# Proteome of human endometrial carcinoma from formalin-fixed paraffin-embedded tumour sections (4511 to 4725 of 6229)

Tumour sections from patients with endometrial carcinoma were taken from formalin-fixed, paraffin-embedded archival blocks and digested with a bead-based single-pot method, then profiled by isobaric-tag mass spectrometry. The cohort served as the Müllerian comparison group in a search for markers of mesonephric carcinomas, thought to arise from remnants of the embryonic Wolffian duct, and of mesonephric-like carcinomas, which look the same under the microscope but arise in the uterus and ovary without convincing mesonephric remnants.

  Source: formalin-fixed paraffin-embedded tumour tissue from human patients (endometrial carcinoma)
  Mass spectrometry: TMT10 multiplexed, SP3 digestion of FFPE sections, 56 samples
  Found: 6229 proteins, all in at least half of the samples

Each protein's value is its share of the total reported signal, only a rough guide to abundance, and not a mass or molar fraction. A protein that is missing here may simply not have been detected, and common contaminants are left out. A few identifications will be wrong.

EKC/KEOPS complex subunit LAGE3 (LAGE3): 25 ppm; Regulation of nuclear pre-mRNA domain-containing protein 1A (RPRD1A): 25 ppm; Transportin-3 (TNPO3): 25 ppm; YEATS domain-containing protein 2 (YEATS2): 25 ppm; Chromodomain-helicase-DNA-binding protein 1-like (CHD1L): 25 ppm; Acylphosphatase-1 (ACYP1): 25 ppm; Myeloid leukemia factor 2 (MLF2): 25 ppm; Large ribosomal subunit protein mL48 (MRPL48): 25 ppm; Myeloid differentiation primary response protein MyD88 (MYD88): 25 ppm; Secretory carrier-associated membrane protein 4 (SCAMP4): 25 ppm; Kinesin-like protein KIFC1 (KIFC1): 25 ppm; Stromal cell-derived factor 2 (SDF2): 25 ppm; Ribosomal protein eL22-like (RPL22L1): 25 ppm; Arginyl-tRNA--protein transferase 1 (ATE1): 25 ppm; Colorectal mutant cancer protein (MCC): 25 ppm; Mitochondrial import inner membrane translocase subunit TIM16 (PAM16): 25 ppm; Transient receptor potential cation channel subfamily V member 2 (TRPV2): 25 ppm; Pre-rRNA-processing protein TSR1 homolog (TSR1): 25 ppm; Telomerase-binding protein EST1A (SMG6): 25 ppm; Carboxypeptidase M (CPM): 25 ppm; Protein FAM76B (FAM76B): 25 ppm; DmX-like protein 1 (DMXL1): 25 ppm; Trafficking protein particle complex subunit 6B (TRAPPC6B): 24 ppm; Lysyl oxidase homolog 1 (LOXL1): 24 ppm; Protein lin-54 homolog (LIN54): 24 ppm; AT-rich interactive domain-containing protein 5B (ARID5B): 24 ppm.
Phosphatidylinositol 5-phosphate 4-kinase type-2 beta (PIP4K2B): 24 ppm; Sushi domain-containing protein 2 (SUSD2): 24 ppm; Ribosomal protein uL30-like (RPL7L1): 24 ppm; Glycine dehydrogenase (decarboxylating), mitochondrial (GLDC): 24 ppm; Probable tRNA(His) guanylyltransferase (THG1L): 24 ppm; Mesothelin (MSLN): 24 ppm; E3 ubiquitin-protein ligase Midline-1 (MID1): 24 ppm; Lymphoid-specific helicase (HELLS): 24 ppm; Aprataxin (APTX): 24 ppm; Bromodomain-containing protein 2 (BRD2): 24 ppm; RNA demethylase ALKBH5 (ALKBH5): 24 ppm; DNA-binding protein SMUBP-2 (IGHMBP2): 24 ppm; Mitofusin-1 (MFN1): 24 ppm; Protein CMSS1 (CMSS1): 24 ppm; E3 ubiquitin-protein ligase KCMF1 (KCMF1): 24 ppm; GATOR2 complex protein MIOS (MIOS): 24 ppm; Spermatogenesis-defective protein 39 homolog (VIPAS39): 24 ppm; Apoptosis-stimulating of p53 protein 1 (PPP1R13B): 24 ppm; DNA polymerase alpha catalytic subunit (POLA1): 24 ppm; Occludin (OCLN): 24 ppm; HAUS augmin-like complex subunit 8 (HAUS8): 24 ppm; Inosine-5'-monophosphate dehydrogenase 1 (IMPDH1): 24 ppm; DNA-directed RNA polymerase II subunit RPB9 (POLR2I): 24 ppm; Maspardin (SPG21): 24 ppm; Vacuolar protein sorting-associated protein 37A (VPS37A): 24 ppm; Mitochondrial import receptor subunit TOM22 homolog (TOMM22): 24 ppm.
Thrombospondin-2 (THBS2): 24 ppm; Interferon-induced transmembrane protein 3 (IFITM3): 24 ppm; E3 ubiquitin-protein ligase HERC2 (HERC2): 24 ppm; Dimethyladenosine transferase (DIMT1): 24 ppm; Next to BRCA1 gene 1 protein (NBR1): 24 ppm; Probable glutathione peroxidase 8 (GPX8): 24 ppm; Zinc finger MYND domain-containing protein 11 (ZMYND11): 24 ppm; DnaJ homolog subfamily B member 12 (DNAJB12): 24 ppm; Bridge-like lipid transfer protein family member 2 (BLTP2): 24 ppm; Mitogen-activated protein kinase kinase kinase 20 (MAP3K20): 24 ppm; Immunoglobulin superfamily member 8 (IGSF8): 24 ppm; Ubiquitin carboxyl-terminal hydrolase CYLD (CYLD): 24 ppm; PML-RARA-regulated adapter molecule 1 (PRAM1): 24 ppm; Fibrocystin-L (PKHD1L1): 24 ppm; Polyhomeotic-like protein 3 (PHC3): 24 ppm; E3 ubiquitin-protein ligase listerin (LTN1): 24 ppm; UMP-CMP kinase 2, mitochondrial (CMPK2): 24 ppm; Vacuolar protein sorting-associated protein 37B (VPS37B): 24 ppm; Amyloid beta A4 precursor protein-binding family B member 1-interacting protein (APBB1IP): 24 ppm; Eukaryotic translation initiation factor 4E-binding protein 1 (EIF4EBP1): 24 ppm; Type 1 phosphatidylinositol 4,5-bisphosphate 4-phosphatase (PIP4P1): 24 ppm; Histone deacetylase complex subunit SAP130 (SAP130): 24 ppm; Nuclear protein MDM1 (MDM1): 24 ppm; Large ribosomal subunit protein uL22m (MRPL22): 24 ppm; 2-oxoadipate dehydrogenase complex component E1 (DHTKD1): 24 ppm; Cytoplasmic FMR1-interacting protein 2 (CYFIP2): 24 ppm.
Ubiquitin-protein ligase E3C (UBE3C): 24 ppm; Rho GTPase-activating protein 21 (ARHGAP21): 24 ppm; Phosphatidylinositol 3-kinase regulatory subunit beta (PIK3R2): 24 ppm; Coiled-coil domain-containing protein 9B (CCDC9B): 24 ppm; Probable E3 ubiquitin-protein ligase HERC4 (HERC4): 24 ppm; Pleckstrin homology domain-containing family G member 1 (PLEKHG1): 24 ppm; Protein phosphatase 1 regulatory subunit 1B (PPP1R1B): 24 ppm; Zinc finger protein 574 (ZNF574): 24 ppm; Ras-associated and pleckstrin homology domains-containing protein 1 (RAPH1): 24 ppm; E3 ubiquitin-protein ligase ZNRF2 (ZNRF2): 24 ppm; Aryl hydrocarbon receptor (AHR): 24 ppm; E3 ubiquitin-protein ligase RNF14 (RNF14): 24 ppm; Pancreatic secretory granule membrane major glycoprotein GP2 (GP2): 24 ppm; Neuronal cell adhesion molecule (NRCAM): 24 ppm; Dual specificity mitogen-activated protein kinase kinase 1 (MAP2K1): 24 ppm; Transcription initiation factor TFIID subunit 3 (TAF3): 24 ppm; E3 SUMO-protein ligase ZBED1 (ZBED1): 24 ppm; Zonadhesin (ZAN): 24 ppm; Poly(A) RNA polymerase, mitochondrial (MTPAP): 24 ppm; Alkaline phosphatase, placental type (ALPP): 24 ppm; Peptidyl-tRNA hydrolase 2, mitochondrial (PTRH2): 24 ppm; Methionine synthase (MTR): 24 ppm; ATP-dependent Clp protease proteolytic subunit, mitochondrial (CLPP): 23 ppm; Splicing factor ESS-2 homolog (ESS2): 23 ppm; Serum response factor-binding protein 1 (SRFBP1): 23 ppm; TBC1 domain family member 13 (TBC1D13): 23 ppm.
Vacuolar protein-sorting-associated protein 25 (VPS25): 23 ppm; TBC1 domain family member 2A (TBC1D2): 23 ppm; Protein ARK2N (ARK2N): 23 ppm; Short-chain dehydrogenase/reductase 3 (DHRS3): 23 ppm; Polyadenylate-binding protein-interacting protein 1 (PAIP1): 23 ppm; NADH dehydrogenase [ubiquinone] 1 alpha subcomplex subunit 13 (NDUFA13): 23 ppm; Microtubule-associated protein tau (MAPT): 23 ppm; Zinc finger protein 417 (ZNF417): 23 ppm; Phosphatidylinositol-3-phosphate phosphatase MTMR1 (MTMR1): 23 ppm; Brefeldin A-inhibited guanine nucleotide-exchange protein 3 (ARFGEF3): 23 ppm; Double-stranded RNA-specific editase 1 (ADARB1): 23 ppm; Putative phospholipase B-like 2 (PLBD2): 23 ppm; Macrophage scavenger receptor types I and II (MSR1): 23 ppm; Interleukin-1 receptor-associated kinase 4 (IRAK4): 23 ppm; WD repeat-containing protein 20 (WDR20): 23 ppm; Coronin-2A (CORO2A): 23 ppm; ADAMTS-like protein 1 (ADAMTSL1): 23 ppm; Ataxin-1 (ATXN1): 23 ppm; Ubiquitin-conjugating enzyme E2 H (UBE2H): 23 ppm; Cyclic AMP-dependent transcription factor ATF-2 (ATF2): 23 ppm; Transcription factor IIIB 90 kDa subunit (BRF1): 23 ppm; Protein S100-A16 (S100A16): 23 ppm; Ran-binding protein 10 (RANBP10): 23 ppm; Arf-GAP with Rho-GAP domain, ANK repeat and PH domain-containing protein 1 (ARAP1): 23 ppm; Eukaryotic translation initiation factor 1b (EIF1B): 23 ppm; Partitioning defective 6 homolog beta (PARD6B): 23 ppm.
GA-binding protein alpha chain (GABPA): 23 ppm; Large ribosomal subunit protein uL18m (MRPL18): 23 ppm; E3 ubiquitin-protein ligase CBL (CBL): 23 ppm; Vacuolar ATPase assembly protein VMA12 (VMA12): 23 ppm; Nuclear respiratory factor 1 (NRF1): 23 ppm; Calcium-binding and coiled-coil domain-containing protein 2 (CALCOCO2): 23 ppm; Core-binding factor subunit beta (CBFB): 23 ppm; Vacuolar protein sorting-associated protein 72 homolog (VPS72): 23 ppm; Immunoglobulin lambda variable 8-61 (IGLV8-61): 23 ppm; Mesoderm induction early response protein 1 (MIER1): 23 ppm; Cohesin subunit SA-2 (STAG2): 23 ppm; Endoribonuclease LACTB2 (LACTB2): 23 ppm; Polymerase delta-interacting protein 2 (POLDIP2): 23 ppm; Metalloproteinase inhibitor 2 (TIMP2): 23 ppm; Zinc finger protein 316 (ZNF316): 23 ppm; Transcriptional repressor NF-X1 (NFX1): 23 ppm; Long-chain fatty acid transport protein 4 (SLC27A4): 23 ppm; Alpha-2-macroglobulin-like protein 1 (A2ML1): 23 ppm; Nuclear factor of activated T-cells, cytoplasmic 1 (NFATC1): 23 ppm; Lysine-specific demethylase RSBN1L (RSBN1L): 23 ppm; Paired box protein Pax-8 (PAX8): 23 ppm; Rapamycin-insensitive companion of mTOR (RICTOR): 23 ppm; Dedicator of cytokinesis protein 5 (DOCK5): 23 ppm; Guanine nucleotide-binding protein subunit beta-4 (GNB4): 23 ppm; Protein SCO1 homolog, mitochondrial (SCO1): 23 ppm; Probable ATP-dependent RNA helicase DDX10 (DDX10): 23 ppm.
Inhibitor of growth protein 1 (ING1): 23 ppm; Nucleotide exchange factor SIL1 (SIL1): 23 ppm; Ribose-5-phosphate isomerase (RPIA): 23 ppm; Target of rapamycin complex subunit LST8 (MLST8): 23 ppm; Mapk-regulated corepressor-interacting protein 1 (MCRIP1): 23 ppm; Cytochrome c oxidase assembly factor 7 (COA7): 23 ppm; Cysteine-rich protein 1 (CRIP1): 23 ppm; Protocadherin-1 (PCDH1): 23 ppm; Serum amyloid A-4 protein (SAA4): 23 ppm; Tetratricopeptide repeat protein 39C (TTC39C): 23 ppm; c-Myc-binding protein (MYCBP): 23 ppm; Mitochondrial dicarboxylate carrier (SLC25A10): 23 ppm; Guanylate-binding protein 5 (GBP5): 23 ppm; 1-acyl-sn-glycerol-3-phosphate acyltransferase alpha (AGPAT1): 23 ppm; Malonyl-CoA decarboxylase, mitochondrial (MLYCD): 23 ppm; UDP-glucose:glycoprotein glucosyltransferase 2 (UGGT2): 23 ppm; Angiotensinogen (AGT): 23 ppm; Nucleolar protein 16 (NOP16): 23 ppm; Collagen alpha-1(XXII) chain (COL22A1): 23 ppm; GTPase Era, mitochondrial (ERAL1): 23 ppm; Anaphase-promoting complex subunit 1 (ANAPC1): 23 ppm; Angiogenin (ANG): 22 ppm; Speckle targeted PIP5K1A-regulated poly(A) polymerase (TUT1): 22 ppm; Protein CLEC16A (CLEC16A): 22 ppm; Periodic tryptophan protein 2 homolog (PWP2): 22 ppm; Chromodomain Y-like protein (CDYL): 22 ppm.
SUMO-conjugating enzyme UBC9 (UBE2I): 22 ppm; Sodium-dependent phosphate transporter 2 (SLC20A2): 22 ppm; Formin-like protein 3 (FMNL3): 22 ppm; Set1/Ash2 histone methyltransferase complex subunit ASH2 (ASH2L): 22 ppm; Ribosyldihydronicotinamide dehydrogenase [quinone] (NQO2): 22 ppm; WD repeat-containing protein 75 (WDR75): 22 ppm; CUB domain-containing protein 1 (CDCP1): 22 ppm; Protein kinase C and casein kinase substrate in neurons protein 1 (PACSIN1): 22 ppm; Small G protein signaling modulator 3 (SGSM3): 22 ppm; Sphingomyelin phosphodiesterase 4 (SMPD4): 22 ppm; Guanine nucleotide-binding protein G(o) subunit alpha (GNAO1): 22 ppm; RNA N(6)-adenosine-methyltransferase METTL16 (METTL16): 22 ppm; Enolase-phosphatase E1 (ENOPH1): 22 ppm; Espin (ESPN): 22 ppm; HLA class II histocompatibility antigen, DQ beta 1 chain (HLA-DQB1): 22 ppm; Dystrobrevin beta (DTNB): 22 ppm; TGF-beta-activated kinase 1 and MAP3K7-binding protein 3 (TAB3): 22 ppm; Inactive rhomboid protein 2 (RHBDF2): 22 ppm; Solute carrier organic anion transporter family member 2A1 (SLCO2A1): 22 ppm; Intraflagellar transport protein 22 homolog (IFT22): 22 ppm; COMM domain-containing protein 5 (COMMD5): 22 ppm; DNA-3-methyladenine glycosylase (MPG): 22 ppm; Protein furry homolog-like (FRYL): 22 ppm; Ras-related GTP-binding protein B (RRAGB): 22 ppm; BRI3-binding protein (BRI3BP): 22 ppm; Scavenger receptor class F member 2 (SCARF2): 22 ppm.
U5 small nuclear ribonucleoprotein TSSC4 (TSSC4): 22 ppm; Ankyrin repeat domain-containing protein SOWAHC (SOWAHC): 22 ppm; Endothelin-converting enzyme 1 (ECE1): 22 ppm; Ubiquitin/ISG15-conjugating enzyme E2 L6 (UBE2L6): 22 ppm; E3 ubiquitin-protein ligase Hakai (CBLL1): 22 ppm; Trafficking protein particle complex subunit 4 (TRAPPC4): 22 ppm; Endonuclease G, mitochondrial (ENDOG): 22 ppm.